== Lipidome of mouse OT-I CD8+ T cells after 1 day of phosphoethanolamine versus control RPMI ==

Activated mouse OT-I CD8+ T cells were expanded in RPMI with IL-2. For the last day before harvest on day 7, phosphoethanolamine (pEtn) was added at the level found in tumour interstitial fluid. pEtn is an intermediate of the CDP-ethanolamine pathway, which joins the ethanolamine head group to diacylglycerol or alkyl-acylglycerol to make PE. The study proposes that excess pEtn drains the diacylglycerol that T cell receptor signalling needs.

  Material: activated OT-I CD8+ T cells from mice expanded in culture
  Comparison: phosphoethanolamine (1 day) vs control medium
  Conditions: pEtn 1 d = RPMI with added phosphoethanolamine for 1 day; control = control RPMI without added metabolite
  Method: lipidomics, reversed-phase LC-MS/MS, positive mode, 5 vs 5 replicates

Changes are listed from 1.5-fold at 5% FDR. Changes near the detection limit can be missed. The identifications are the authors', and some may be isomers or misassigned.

Of 376 compounds tested, 88 were higher and 88 lower in “pEtn 1 d” than in “control”.

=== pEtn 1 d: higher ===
  PE O-16:0_18:1 [12x, 5/5 agree]
  PE O-16:0_20:3 [11x, 5/5 agree]
  PE O-36:2 [9.3x, 5/5 agree]
  PE P-16:0_16:1 [8.9x, 5/5 agree]
  PE 16:0_16:1 [8.4x, 5/5 agree]
  PE O-18:0_20:3 [7.8x, 5/5 agree]
  PE O-16:0_20:5 [7.3x, 5/5 agree]
  PE O-36:1 [6.8x, 5/5 agree]
  PE O-18:2_18:2 [6.7x, 5/5 agree]
  PE P-18:1_20:2 or PE O-18:2_20:2 [6.6x, 5/5 agree]
  PE O-40:7 [6.1x, 5/5 agree]
  SM 40:1;O3 [5.6x, 5/5 agree]
  PE 16:1_18:1 [5.5x, 5/5 agree]
  PE 34:2 [5.5x, 5/5 agree]
  SM 39:1;O3 [5.4x, 5/5 agree]
  SM 42:2;O3 [5.2x, 5/5 agree]
  PE 17:1_18:1 [5.1x, 5/5 agree]
  LPE 18:1 [5x, 5/5 agree]
  LPE 18:0 [4.9x, 5/5 agree]
  PE 18:1_18:2 [4.8x, 5/5 agree]
  PE 16:0_18:1 [4.7x, 5/5 agree]
  PE 18:1_18:1 [4.4x, 5/5 agree]
  PE O-18:1_20:3 [3.9x, 5/5 agree]
  PE 18:0_18:2 [3.9x, 5/5 agree]
  SM 41:1;O3 [3.8x, 5/5 agree]
  PE O-20:2_20:4 [3.8x, 5/5 agree]
  MePC 40:1 [3.5x, 5/5 agree]
  PE 24:0_18:1 [3.3x, 5/5 agree]
  PE O-17:1_20:3 [3.2x, 5/5 agree]
  PE P-18:1_18:1 [3.2x, 5/5 agree]
  PE 18:0_18:1 [3.2x, 5/5 agree]
  SM 38:0;O2 [3.1x, 5/5 agree]
  SM 40:0;O2 [3.1x, 5/5 agree]
  TG 12:0_12:0_16:0 [3x, 5/5 agree]
  SM 42:1;O3 [3x, 5/5 agree]
  PE 16:0_20:5 [2.9x, 5/5 agree]
  TG 12:0_14:0_16:0 [2.8x, 5/5 agree]
  PE O-38:1 [2.8x, 5/5 agree]
  PE 22:6_16:0 [2.7x, 5/5 agree]
  PE O-18:0_22:5 [2.7x, 5/5 agree]
  SM 38:1;O2 [2.6x, 5/5 agree]
  SM 36:0;O2 [2.6x, 5/5 agree]
  PE 18:0_22:5 [2.5x, 5/5 agree]
  SM 42:0;O2 [2.4x, 5/5 agree]
  PE 18:1_24:1 [2.4x, 5/5 agree]
  PE O-16:0_22:4 [2.3x, 5/5 agree]
  TG 14:0_14:0_15:0 [2.2x, 5/5 agree]
  SM 40:1;O2 [2.2x, 5/5 agree]
  MePC 42:2 [2.2x, 5/5 agree]
  TG 14:0_14:0_16:0 [2.2x, 5/5 agree]
  SM 44:4;O2 [2.2x, 5/5 agree]
  TG 18:0_24:0_18:1 [2.2x, 5/5 agree]
  PE 16:0_20:4 [2.2x, 5/5 agree]
  SM 42:1;O2 [2.1x, 5/5 agree]
  MePC 32:4 [2.1x, 5/5 agree]
  PE 18:0_22:6 [2.1x, 5/5 agree]
  PE O-18:0_22:4 [2.1x, 5/5 agree]
  SM 34:0;O2 [2x, 5/5 agree]
  TG 16:0_16:0_26:1 [2x, 5/5 agree]
  SM 36:3;O2 [2x, 5/5 agree]
  SM 43:4;O2 [2x, 5/5 agree]
  SM 38:2;O2 [1.9x, 5/5 agree]
  PE 20:5_18:1 [1.9x, 5/5 agree]
  TG 14:0_14:0_16:1 [1.8x, 5/5 agree]
  MePC 50:15 [1.8x, 5/5 agree]
  TG 18:0_20:0_18:1 [1.8x, 5/5 agree]
  SM 44:2;O2 [1.8x, 5/5 agree]
  SM 41:1;O2 [1.8x, 5/5 agree]
  SM 36:1;O2 [1.8x, 5/5 agree]
  SM 38:4;O2 [1.8x, 5/5 agree]
  SM 37:1;O2 [1.8x, 5/5 agree]
  SM 39:1;O2 [1.7x, 5/5 agree]
  PE 20:5_18:0 [1.7x, 5/5 agree]
  PE 20:4_18:1 [1.7x, 5/5 agree]
  MePC 42:3 [1.6x, 5/5 agree]
  PE 14:0_20:4 [1.6x, 5/5 agree]
  TG 14:0_16:0_16:0 [1.6x, 5/5 agree]
  SM 43:2;O2 [1.6x, 5/5 agree]
  SM 32:0;O2 [1.6x, 5/5 agree]
  TG 14:0_16:0_16:1 [1.6x, 5/5 agree]
  SM 43:4;O3 [1.6x, 5/5 agree]
  TG 16:0_18:0_21:1 [1.6x, 5/5 agree]
  PC 24:0_18:1 [1.6x, 5/5 agree]
  TG 14:0_16:1_16:1 [1.6x, 5/5 agree]
  SM 42:4;O2 [1.6x, 5/5 agree]
  PE 22:6_18:1 [1.5x, 5/5 agree]
  SM 40:2;O2 [1.5x, 5/5 agree]
  SM 16:1;O2/24:2 [1.5x, 5/5 agree]

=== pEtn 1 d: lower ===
  PC O-36:0 [10x, 5/5 agree]
  PC O-38:4 [9.6x, 5/5 agree]
  PE P-17:0_20:4 [7.5x, 5/5 agree]
  PC O-20:5_18:0 [7.3x, 5/5 agree]
  PC O-40:4 [7x, 5/5 agree]
  PC O-36:4 [6.6x, 5/5 agree]
  PC O-18:3_22:5 [6.4x, 5/5 agree]
  PC O-18:1_20:4 [6.3x, 5/5 agree]
  PC O-18:0_22:5 [6x, 5/5 agree]
  PC O-18:0_20:3 [5.9x, 5/5 agree]
  PC O-36:3 [5.8x, 5/5 agree]
  PC O-18:0_20:4 [5.8x, 5/5 agree]
  DG 17:1_18:1 [5.7x, 5/5 agree]
  PC O-18:0_16:0 [5.6x, 5/5 agree]
  DG 16:0_20:3 [5.5x, 5/5 agree]
  PC O-38:6 [5.2x, 5/5 agree]
  DG 17:0_18:1 [4.7x, 5/5 agree]
  DG 18:1_18:2 [4.6x, 5/5 agree]
  PC O-18:1_22:6 [4.6x, 5/5 agree]
  DG 18:1_22:5 [4.5x, 5/5 agree]
  PC O-18:0_22:6 [4.5x, 5/5 agree]
  DG 18:1_22:6 [4.2x, 5/5 agree]
  DG 18:0_18:2 [4.1x, 5/5 agree]
  DG 16:0_18:2 [4x, 5/5 agree]
  DG 16:0_22:5 [4x, 5/5 agree]
  PC O-40:2 [3.9x, 5/5 agree]
  DG 16:1_18:1 [3.9x, 5/5 agree]
  PC O-33:0 [3.8x, 5/5 agree]
  TG O-36:2_22:5 [3.7x, 5/5 agree]
  TG O-13:0_16:0_3:0 [3.5x, 5/5 agree]
  PC O-38:1 [3.5x, 5/5 agree]
  PC O-17:0_18:1 [3.4x, 5/5 agree]
  TG O-11:0_22:6_19:0 [3.2x, 5/5 agree]
  DG 14:0_16:0 [3.2x, 5/5 agree]
  DG 18:0_22:5 [3.2x, 5/5 agree]
  PC O-29:1_11:0 [3.1x, 5/5 agree]
  TG O-18:0_16:0_22:6 [2.9x, 5/5 agree]
  PC O-16:0_18:2 [2.9x, 5/5 agree]
  DG 18:1_22:1 [2.9x, 5/5 agree]
  PC O-16:0_16:0 [2.7x, 5/5 agree]
  DG 18:0_20:3 [2.7x, 5/5 agree]
  PC O-18:3_18:0 [2.6x, 5/5 agree]
  PC O-18:0_18:1 [2.6x, 5/5 agree]
  PC O-18:1_18:1 [2.6x, 5/5 agree]
  TG O-18:0_18:0_22:5 [2.5x, 5/5 agree]
  PC 16:0_20:5 [2.5x, 5/5 agree]
  PC O-34:1 [2.4x, 5/5 agree]
  PC O-35:2 [2.3x, 5/5 agree]
  LPC O-16:0 [2.3x, 5/5 agree]
  PC 18:0_20:4 [2.3x, 5/5 agree]
  PC 40:4 [2.2x, 5/5 agree]
  HexCer 18:2;O2/24:1 [2.2x, 5/5 agree]
  Cer 18:0;O2/22:0 [2.2x, 5/5 agree]
  PC O-33:1 [2.2x, 5/5 agree]
  SPB 18:1;O2 [2.2x, 5/5 agree]
  PC 18:0_22:5 [2.1x, 5/5 agree]
  PC O-31:0 [2.1x, 5/5 agree]
  Cer 18:3;O/16:0 [2.1x, 5/5 agree]
  Hex2Cer 18:1;O2/16:0 [2x, 5/5 agree]
  SPB 18:2;O2 [2x, 5/5 agree]
  PC 16:0_20:4 [2x, 5/5 agree]
  PC 16:1_18:2 [2x, 5/5 agree]
  Hex2Cer 18:1;O2/24:1 [2x, 5/5 agree]
  Cer 18:0;O2/24:0 [1.9x, 5/5 agree]
  TG O-20:3_14:0_16:0 [1.9x, 5/5 agree]
  Cer 18:2;O/24:1 [1.8x, 5/5 agree]
  PC O-32:1 [1.8x, 5/5 agree]
  Cer 18:2;O/16:0 [1.8x, 5/5 agree]
  Cer 18:0;O/16:0 [1.8x, 5/5 agree]
  Cer 18:0;O2/23:0 [1.8x, 5/5 agree]
  PC 18:0_22:6 [1.7x, 5/5 agree]
  PC 18:1_20:4 [1.7x, 5/5 agree]
  DG 16:0_24:0 [1.7x, 5/5 agree]
  PC 36:0 [1.7x, 5/5 agree]
  PC 26:3_10:0 [1.7x, 5/5 agree]
  CAR 18:1 [1.7x, 5/5 agree]
  PC 16:0_22:6 [1.7x, 5/5 agree]
  PC 18:0_20:3 [1.7x, 5/5 agree]
  Cer 18:0;O2/16:0 [1.6x, 5/5 agree]
  PC 20:5_20:0 [1.6x, 5/5 agree]
  Cer 18:0;O2/24:1 [1.6x, 5/5 agree]
  DG 18:1_20:2 [1.6x, 5/5 agree]
  Cer 18:2;O/24:2 [1.6x, 5/5 agree]
  PC 18:1_20:5 [1.6x, 5/5 agree]
  Cer 18:2;O/23:1 [1.6x, 5/5 agree]
  PC 18:1_20:3 [1.6x, 5/5 agree]
  PC 18:1_19:2 [1.5x, 5/5 agree]
  TG 18:0_18:0_22:6 [1.5x, 5/5 agree]

Most diacyl and ether-linked PE species, along with lysoPE, rise several-fold, though PE P-17:0_20:4 falls. Ether-linked PC species and many diacylglycerols (DG) fall, by up to tenfold. This pattern fits a shift of lipid backbones toward ethanolamine head groups, and the lower diacylglycerol fits the mechanism the study proposes.